**HexCer 40:2;O3**

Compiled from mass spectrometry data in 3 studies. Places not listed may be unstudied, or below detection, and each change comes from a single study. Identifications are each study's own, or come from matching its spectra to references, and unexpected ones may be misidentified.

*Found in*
• hippocampus (Rattus norvegicus)	1 study
• optic chiasm (Xenopus laevis)	1 study

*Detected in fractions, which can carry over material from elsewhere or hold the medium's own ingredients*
• skeletal muscle, mitochondria (Mus musculus)	1 study